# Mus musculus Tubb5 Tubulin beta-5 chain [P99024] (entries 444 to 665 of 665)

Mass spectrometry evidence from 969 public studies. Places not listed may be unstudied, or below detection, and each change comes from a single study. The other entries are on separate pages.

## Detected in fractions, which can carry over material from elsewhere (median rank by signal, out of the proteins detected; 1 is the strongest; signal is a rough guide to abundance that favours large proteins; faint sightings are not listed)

- MC3T3-E1 osteoblasts, extracellular vesicles  rank 45 of 650 (1 study)
- Melan-a cells, culture medium  rank 52 of 850 (1 study)
- dermal microvascular endothelial cells, extracellular vesicles  rank 110 of 3300 (1 study)
- MC38 cells, culture medium  rank 79 of 1800 (1 study)
- MIN6 cells, extracellular vesicles  rank 62 of 1100 (1 study)
- cerebellar neurons, axons  rank 65 of 1100 (1 study)
- tail tendon, high salt/SDS extract  rank 66 of 1100 (1 study)
- prefrontal cortex, synaptic membranes  rank 110 of 3100 (1 study)
- stem cells, chromatin  rank 130 of 4300 (1 study)
- pancreatic stellate cells, culture medium  rank 33 of 260 (1 study)
- C2C12 cells, extracellular vesicles  rank 48 of 540 (1 study)
- Engelbreth-Holm-Swarm sarcoma, extracellular matrix  rank 84 of 1600 (1 study)
- hepatic stellate cells, membranes  rank 130 of 3900 (1 study)
- K7M2 cells, extracellular vesicles  rank 60 of 700 (1 study)
- splenic dendritic cells, intracellular compartment  rank 87 of 1500 (1 study)
- pancreatic cancer cells, cell surface  rank 56 of 590 (1 study)
- hippocampus, synaptosomes  rank 150 of 3900 (6 studies, 13 to 560)
- spleen macrophages, culture medium  rank 39 of 280 (1 study)
- pancreas, soluble fraction  rank 150 of 4000 (1 study)
- thymus, ribosomes  rank 36 of 230 (1 study)
- synaptosomes  rank 110 of 2300 (2 studies, 59 to 170)
- early differentiated embryonic stem cells, chromatin  rank 160 of 4200 (1 study)
- brain, pericentric heterochromatin  rank 140 of 2800 (1 study)
- hippocampus, P2 membrane fraction  rank 140 of 2900 (1 study)
- bone marrow-derived macrophages, phagosomes  rank 120 of 2100 (1 study)
- T-cell blasts, exosomes  rank 150 of 3100 (1 study)
- mouse embryonic fibroblasts, extracellular vesicles  rank 55 of 380 (1 study)
- B16-F1 cells, extracellular vesicles  rank 110 of 1500 (1 study)
- astrocytes, culture medium  rank 170 of 3400 (1 study)
- brain, nucleus  rank 160 of 3100 (1 study)
- hepatocytes, culture medium  rank 110 of 1400 (1 study)
- brain, synaptoneurosomes  rank 190 of 4300 (1 study)
- B16-F10 cells, protein aggregates  rank 110 of 1400 (1 study)
- intestinal organoids, mitochondria  rank 150 of 2700 (1 study)
- B16-F1R2 cells, extracellular vesicles  rank 120 of 1500 (1 study)
- embryonic stem cells, ribosome-associated proteins  rank 83 of 730 (1 study)
- pancreatic ductal adenocarcinoma cells, integrin adhesion complexes  rank 63 of 420 (1 study)
- Renca cells, extracellular vesicles  rank 89 of 840 (1 study)
- brain, ribosomes  rank 57 of 340 (1 study)
- bone marrow-derived macrophages, culture medium  rank 110 of 1200 (1 study)
- lung, soluble fraction  rank 140 of 1900 (1 study)
- cytotoxic T cells, extracellular vesicles  rank 110 of 1100 (2 studies, 12 to 210)
- TKE2 cells, extracellular vesicles  rank 120 of 1200 (1 study)
- striatum, extracellular vesicles  rank 100 of 790 (1 study)
- embryonic stem cells, acid-extracted histones  rank 130 of 1200 (1 study)
- cerebral cortex, synaptic fraction  rank 150 of 1700 (1 study)
- mast cell intracellular traps, secretome  rank 82 of 440 (1 study)
- small intestinal epithelial cells, membranes  rank 320 of 6400 (1 study)
- liver, extracellular matrix  rank 210 of 2800 (1 study)
- pancreatic cancer cell lines, culture medium  rank 100 of 650 (1 study)
- lung, insoluble fraction  rank 190 of 2000 (1 study)
- brain, myelin  rank 110 of 600 (4 studies, 59 to 140)
- dermal fibroblasts, culture medium  rank 150 of 1200 (2 studies, 96 to 200)
- RAW264.7 cells, culture medium  rank 120 of 680 (1 study)
- embryonic fibroblasts, culture medium  rank 210 of 2200 (2 studies, 90 to 320)
- cerebellum, synaptic membranes  rank 250 of 3000 (1 study)
- 8661 pancreatic cancer cells, culture medium  rank 240 of 2600 (1 study)
- mast cells, secretome  rank 85 of 340 (1 study)
- embryonic tissues, ribosomes  rank 110 of 570 (1 study)
- M1 myeloid leukemia cells, cell surface  rank 140 of 800 (1 study)
- striatum, synaptic membranes  rank 250 of 2700 (2 studies, 130 to 360)
- cortical cultures, culture medium (Mus musculus with Human alphaherpesvirus 1)  rank 260 of 2600 (1 study)
- pancreatic cancer cells, culture medium  rank 280 of 2800 (1 study)
- 9091 pancreatic cancer cells, culture medium  rank 280 of 2700 (1 study)
- forebrain, ribosome-enriched fraction  rank 110 of 400 (1 study)
- RAW264.7 cells, exosomes  rank 150 of 790 (1 study)
- embryonic stem cells, chromatin  rank 320 of 3400 (6 studies, 170 to 510)
- brain, mitochondria  rank 270 of 2400 (3 studies, 150 to 350)
- cortical cultures, culture medium  rank 280 of 2500 (1 study)
- dental epithelium, nucleus  rank 260 of 2000 (1 study)
- kidney, nuclear extract  rank 500 of 7200 (1 study)
- prostate dorsolateral lobe, extracellular matrix  rank 210 of 1200 (1 study)
- 4T1 cells, extracellular vesicles  rank 200 of 1100 (1 study)
- cortical neurons, membranes  rank 270 of 1900 (1 study)
- brain microvessels, microvascular fragments  rank 580 of 9100 (1 study)
- primary neurons, culture medium  rank 140 of 470 (1 study)
- spinal cord, insoluble fraction  rank 400 of 3800 (1 study)
- placenta, extracellular vesicles  rank 240 of 1200 (1 study)
- SCLC cells, extracellular vesicles  rank 330 of 2300 (1 study)
- hippocampus, FACS-sorted mossy fiber synaptosomes  rank 340 of 2400 (1 study)
- bone marrow c-Kit+ cells, culture medium  rank 230 of 1000 (1 study)
- J774 macrophages, light membranes  rank 400 of 3100 (1 study)
- forebrain excitatory neurons, nucleus  rank 340 of 2100 (1 study)
- embryonic stem cells, nuclear extract  rank 440 of 3200 (2 studies, 290 to 590)
- reprogrammed hepatocytes, culture medium  rank 330 of 1700 (1 study)
- hippocampus, autophagic vesicles  rank 350 of 1800 (1 study)
- neocortex, 80S ribosomes  rank 400 of 2200 (1 study)
- striatum, synaptic mitochondria  rank 280 of 1000 (1 study)
- liver, nuclear extract  rank 710 of 6500 (1 study)
- heart, mitochondria  rank 390 of 2000 (3 studies, 200 to 490)
- skeletal muscle, insoluble fraction  rank 380 of 1800 (1 study)
- skeletal muscle, soluble fraction  rank 520 of 3100 (1 study)
- brown adipocytes, mitochondria  rank 550 of 3200 (1 study)
- liver, cytoplasm  rank 810 of 6600 (1 study)
- cerebral cortex, synaptoneurosomes  rank 740 of 5500 (2 studies, 120 to 1400)
- cortical neuron neurites, neurites  rank 680 of 4500 (1 study)
- cortical neuron soma, soma  rank 890 of 5800 (1 study)
- heart, membranes  rank 870 of 4900 (1 study)
- forebrain, integral membranes  rank 560 of 1900 (1 study)
- neocortex, polysomes  rank 560 of 2000 (1 study)
- spleen, integral membranes  rank 620 of 2200 (1 study)
- liver, nucleus  rank 790 of 2800 (1 study)
- liver, membranes  rank 960 of 3500 (1 study)

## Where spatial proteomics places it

- cytosol  E14TG2a cells, RAW264.7 cells

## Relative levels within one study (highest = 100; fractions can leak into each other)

- telencephalon 100, spleen 62, lung 58, cerebellum 58, down to skeletal muscle 18
- brain 100, kidney 32, liver 22
- thymus 100, spleen 39, lung 9, kidney 3
- brain pericentric heterochromatin 100, brain nucleus 93, liver nucleus 9, liver pericentric heterochromatin 5
- tendon 100, muscle-tendon junction 72, skeletal muscle 41
- microglia 100, cultured microglia 61, BV-2 cells 40
- brain 100, liver 39, kidney 23
- brain 100, spleen 78, bone marrow 73, lung 65, down to skeletal muscle 5
- sciatic nerve 100, paw skin 58, dorsal root ganglion 57, dorsal spinal cord 50
- fractions of neural stem cells: cytosol 100, whole 66, nucleus 33
- fractions of 4T1 cells: blebbisomes 100, large extracellular vesicles 92, small extracellular vesicles 68, 2800 g pellet 42, down to motile vesicles 6

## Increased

- activated vs naive, in primary B cells from mouse lymph nodes: 2-fold (n=3)
- LPS and IL-4 (24 h) vs naive, in CD19+ B cells sorted from lymph nodes of adult C57BL/6 mice: 1.7-fold (n=3)
- anti-CD40 (40 h) vs naive, in B cells purified from lymph nodes of adult C57BL/6 mice: 1.7-fold (n=3)
- anti-CD40 + IL-4 (40 h) vs naive, in B cells purified from lymph nodes of adult C57BL/6 mice: 3-fold (n=3)
- anti-IgM (40 h) vs naive, in B cells purified from lymph nodes of adult C57BL/6 mice: 3.7-fold (n=3)
- anti-IgM + anti-CD40 (40 h) vs naive, in B cells purified from lymph nodes of adult C57BL/6 mice: 3.6-fold (n=3); this study has 2 more such comparisons
- K3 tauopathy transgenic vs wild type, both vehicle-treated, in brain hemispheres of mice: 1.4-fold (n=4)
- LPS (48 h) vs unchallenged, wild type mice, in bronchoalveolar lavage fluid of mice: 3-fold
- LPS (48 h) vs unchallenged, mannose receptor knockout mice, in bronchoalveolar lavage fluid of mice: 2.2-fold
- high-fat diet vs normal chow diet, in interscapular brown adipose tissue of mice: 1.5-fold (n=4)
- 120 h vs 0 h, in mouse embryonic stem cell-derived gastruloids: 1.8-fold (n=3)
- AAV wild-type Rbm20 vs PBS, in wild-type mice, in hearts of mice: 1.5-fold (n=4)
- Rbm20-R636Q homozygous (DCM) vs wild type, both given PBS, in hearts of mice: 1.4-fold (n=4)
- desmin knock-out vs wild type, in left ventricular cardiac tissue of six-month-old mice: 1.9-fold (n=5)
- Rbm20 R636Q knock-in vs wild type, in NP-40 soluble fraction of left ventricles of 14-17 week old mice: 1.3-fold (n=6)
- unilateral ureteral obstruction vs sham operation, in kidney of adult mice: 3.2-fold (n=5)
- DEN-induced tumor vs nontumor tissue of DEN-treated mice, in mitochondria isolated from liver of adult C3H/HeJ mice: 1.8-fold (n=9)
- CCl4 vs olive oil control, in liver of male C57BL/6 mice: 1.5-fold (n=3)
- MYC-driven hepatocellular carcinoma (MYC on) vs normal liver (MYC off), in liver of LAP-tTA/tetO-MYC mice: 3.2-fold (n=9)
- hepatocyte Tsc1 knockout with RagA GTP vs wild type, in livers of adult female mice after 24 h fasting: 1.4-fold (n=4)
- advanced NASH (fibrotic) vs normal, in liver of mice: 1.5-fold (n=8)
- high-fat diet vs regular chow diet, 3 months, in liver of Ldlr-deficient mice: 1.5-fold (n=6)
- high-fat diet vs regular chow diet, 6 months, in liver of Ldlr-deficient mice: 1.5-fold (n=6)
- hepatocyte-specific Atg7 knockout vs control, in cytoplasmic fraction of livers from 3-month-old C57BL/6 mice: 2.3-fold
- hepatocyte Atg7 knockout with p62 S351A vs control, in cytoplasmic fraction of livers from 3-month-old C57BL/6 mice: 1.6-fold
- partial hepatectomy vs control, in liver of mice: 1.8-fold (n=7)
- IgE and IL-33 vs untreated, in cultured primary mouse mast cells: 1.5-fold (n=4)
- IL-4 and IL-33 vs untreated, in cultured primary mouse mast cells: 2.2-fold (n=4)
- IgE, IL-4 and IL-33 vs untreated, in cultured primary mouse mast cells: 2.3-fold (n=4)
- 24 h activation with anti-CD3/CD28 vs resting, young mice, in naive CD4+ T cells purified from spleens of mice: 2.3-fold (n=3)
- postnatal day 5 vs day 2, in oocytes isolated from mouse ovaries: 2.6-fold (n=6)
- postnatal day 10 vs day 5, in oocytes isolated from mouse ovaries: 1.7-fold (n=6)
- postnatal day 15 vs day 10, in oocytes isolated from mouse ovaries: 1.6-fold (n=6)
- 24 h 2D culture of primary hepatocytes vs whole liver, in primary hepatocytes isolated from liver of adult male C57BL/6NTac mice and 2D-cultured vs liver of adult male C57BL/6NTac mice: 5.5-fold (n=8)
- Pkp2 conditional knockout vs control, in right ventricle of mice: 1.6-fold (n=5)
- chronic hypoxia added to high-fat diet and L-NAME vs high-fat diet and L-NAME alone, in right ventricle of adult mice: 1.6-fold (n=5)
- round spermatids vs late diplotene spermatocytes, in sorted male germ cells from mouse testis: quantified only in Round spermatids (n=3)
- hypergravity (3 g) vs normal gravity (1 g), in soleus muscle of adult male C57BL/6J mice: 1.6-fold (n=5)
- activated (CD11a-positive) vs control (CD11a-negative) CD4+ T cells, in wild-type mice, in flow-sorted splenic CD4+ T cells from Plasmodium chabaudi-infected mice at day 6 of infection: 2.3-fold (n=3)
- activated (CD11a-positive) vs control (CD11a-negative) CD4+ T cells, in P2rx7 knockout mice, in flow-sorted splenic CD4+ T cells from Plasmodium chabaudi-infected mice at day 6 of infection: 4-fold (n=3)
- smooth muscle-specific LRP1 knockout vs wild type, in superior mesenteric artery of 14-week-old mice: 1.8-fold (n=4)
- corneal abrasion (18 h) vs basal, in Pax6+/+ mice, in tears of adult female mice: 2-fold (n=5)
- corneal abrasion (18 h) vs basal, in Pax6+/+ mice, in tears of adult male mice: 1.6-fold (n=5)
- corneal abrasion (18 h) vs basal, in Pax6+/- mutant mice, in tears of adult male mice: 1.7-fold (n=5)
- MuRF1 overexpression vs empty vector control, in tibialis anterior muscle of adult C57BL/6 mice electroporated with plasmid: 1.7-fold (n=4)

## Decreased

- MYCi361 vs untreated, both activated, in primary B cells from mouse lymph nodes: 1.6-fold (n=3)
- blastocyst vs full-grown oocyte, in blastocysts from C57BL/6J female x PWK/PhJ male mice, cultured in vitro from 8-cell embryos vs full-grown oocytes of C57BL/6J female mice: 2-fold (n=2)
- mTOR inhibitor (5 days) vs normal E4.5, in single pre-implantation mouse embryos: 1.7-fold (n=4)
- 5 days after Trypanosoma brucei brucei infection vs before infection, in haptoglobin-knockout mice, in blood plasma of haptoglobin-knockout mice: 2.8-fold (n=4)
- M1 polarisation vs M0, wild-type macrophages, in conditioned medium (secretome) of cultured wild-type mouse bone marrow-derived macrophages: 1.6-fold (n=4)
- 4 weeks vs 1 week of age, in brain of C57BL/6J mice: 2.1-fold (n=9)
- Cct8 knockout vs wild type, resting, in naive CD4 T cells sorted from lymph nodes of mice: 3.6-fold (n=3)
- Cct8 knockout vs wild type, activated 24 h, in naive CD4 T cells sorted from lymph nodes of mice: 3.7-fold (n=3)
- CD3/CD28 activation for 48 h vs non-stimulated, empty vector, in primary CD4+ T cells from mice transduced with an empty vector: 1.6-fold (n=4)
- 2i + LIF medium vs serum + LIF medium, in chromatin purified by SPACE from 46C mouse embryonic stem cells: 1.6-fold (n=2)
- RAPIDASH eluate vs sucrose cushion pellet, in ribosome-associated proteins enriched by RAPIDASH from mouse E14 embryonic stem cells vs ribosome-containing sucrose cushion pellet from mouse E14 embryonic stem cells: 1.7-fold (n=3)
- hypoxia (10% O2) 24 h vs normoxia, in mouse HL-1 cardiomyocyte cells: 1.6-fold (n=3)
- hypoxia (10% O2) 48 h vs normoxia, in mouse HL-1 cardiomyocyte cells: 2.5-fold (n=3)
- differentiated enterocyte-like state (Wnt inhibition with IWP-2) vs crypt-like state (Wnt stimulation with CHIR99021), in mini-gut organoids grown from mouse Lgr5+ intestinal stem cells in Matrigel: 1.8-fold (n=3)
- differentiated (Wnt inhibition, IWP-2) vs crypt-like (Wnt stimulation, CHIR99021), in mini-gut organoids grown in Matrigel from mouse Lgr5+ intestinal stem cells: 2-fold (n=3)
- 4 weeks vs 1 week of age, in kidney of C57BL/6J mice: 2.3-fold (n=10)
- K6W-Ub transgenic vs wild type, at postnatal day 1, in whole lenses of postnatal day 1 C57BL/6J mice: 1.5-fold (n=3)
- 4 weeks vs 1 week of age, in liver of C57BL/6J mice: 1.6-fold (n=10)
- day 21 vs day 7 of osteogenic differentiation, in matrix vesicles isolated from extracellular matrix of MC3T3-E1 mouse osteoblast cultures: 1.4-fold (n=3)
- 4F mini-oocytes (day 21) vs in vivo fully grown oocytes, in oocyte-like cells (mini-oocytes) induced in culture from mouse embryonic stem cells vs fully grown oocytes collected from ovaries of mice: 1.8-fold (n=3)
- cycloheximide vs control, in mouse NIH/3T3 fibroblasts: 1.9-fold (n=4)
- day 3 vs day 1 after plating, wild-type Erk1, in NIH3T3 mouse fibroblast stable clones expressing human Erk1: 1.6-fold (n=3)
- Padi6 homozygous knockout vs Padi6 heterozygous, in germinal vesicle oocytes of Padi6 mutant mice: 1.8-fold (n=3)
- early pachytene vs zygotene spermatocytes, in sorted male germ cells from mouse testis: 1.8-fold (n=3)
- 4 weeks vs 1 week of age, in spleen of C57BL/6J mice: 1.5-fold (n=10)
- glutamatergic neuron-specific Fbxo7 knockout vs wild type, in synaptic membrane fraction from striatum of mice: 1.8-fold (n=3)

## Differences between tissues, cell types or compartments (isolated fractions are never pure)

- big EVs vs small EVs, in Mus musculus 4T1 cells: 2.3-fold higher (n=3)
- MoVes vs small EVs, in extracellular vesicles from mouse 4T1 breast cancer cells: 9.3-fold lower (n=3)
- MoVes vs large EVs, in extracellular vesicles from mouse 4T1 breast cancer cells: 16-fold lower (n=3)
- MDVs vs parental mitochondria, PINK1 wild-type, in Mus musculus brain: 19-fold lower (n=3)
- MDVs vs parental mitochondria, PINK1 knockout, in Mus musculus brain: 7.6-fold lower (n=3)
- brain capillary fraction vs whole brain lysate, in Mus musculus: 3.2-fold lower (n=4)
- isolated brain endothelial cells vs full brain tissue, in Mus musculus: 1.7-fold lower (n=4)
- cerebellum vs hippocampus, males, in Mus musculus synaptic membranes: 2.1-fold lower (n=4)
- tuft cells vs secretory progenitors and deep crypt secretory cells, in Mus musculus: 1.9-fold higher (n=3)
- nuclear extract vs cytosolic fraction, in fractions of E14 mouse embryonic stem cells: 5.2-fold lower (n=2)
- kidney vs brain, in Mus musculus: 3.1-fold lower (n=2)
- kidney vs brain, in Mus musculus: 4.5-fold lower (n=2)
- kidney vs liver, ZT4, in Mus musculus nuclear extract: 1.5-fold higher (n=3)
- kidney vs liver, ZT7, in Mus musculus nuclear extract: 1.9-fold higher (n=3)
- liver vs brain, in Mus musculus: 4.6-fold lower (n=2)
- liver vs brain, in Mus musculus: 2.6-fold lower (n=2)
- lung vs kidney, in Mus musculus: 2.7-fold higher (n=3)
- lung vs liver, in Mus musculus membranes: 2-fold higher (n=3)
- lung vs liver, ZT7, in Mus musculus nuclear extract: 3.6-fold higher (n=3)
- lung vs liver, ZT10, in Mus musculus nuclear extract: 2.3-fold higher (n=3)
- nucleus vs whole cell input, in mouse neural stem cells: 2-fold lower (n=4)
- nucleus vs cytosol, in mouse neural stem cells: 2.9-fold lower (n=4)
- pDC vs cDC1, in Mus musculus: 2.2-fold lower (n=4)
- right atrium vs right ventricle, in heart tissue of mice: 1.6-fold higher (n=3)
- epithelial cell-enriched fraction vs whole jejunum tissue, in Mus musculus: 2.8-fold lower (n=9)
- TIS vs parental cell lysate, in Mus musculus T-cell blasts: 2-fold lower (n=3)
- exosomes vs parental cell lysate, in Mus musculus T-cell blasts: 2.9-fold lower (n=3)
- TIS vs parental cell lysate, in Mus musculus T-cell blasts: 1.9-fold lower (n=3)
- exosomes vs parental cell lysate, in Mus musculus T-cell blasts: 1.6-fold lower (n=3)
- telencephalon vs cerebellum, in Mus musculus: 1.7-fold higher (n=4)
- tendon vs central muscle, in soleus muscle of mice, dissected into parts: 2.4-fold higher (n=4)
- thymus vs spleen, in Mus musculus: 2-fold higher (n=3)

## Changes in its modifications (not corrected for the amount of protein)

- S172 phosphorylation (P99024): TNF vs untreated, both unstimulated, in mouse 3T3-L1 adipocytes differentiated in culture: 1.7-fold higher (n=4)
- T55 phosphorylation (P99024): chronic insulin vs untreated, both insulin-stimulated, in mouse 3T3-L1 adipocytes differentiated in culture: 2.5-fold higher (n=4)
- Y310 phosphotyrosine (P99024): Fgfr2 lacking exon 18 vs full-length Fgfr2, in mouse NMuMG mammary epithelial cells stably expressing the indicated construct: quantified only in Fgfr2-FL (n=3)
- Y340 phosphotyrosine (P99024): Fgfr2 lacking exon 18 vs full-length Fgfr2, in mouse NMuMG mammary epithelial cells stably expressing the indicated construct: 2-fold higher (n=3)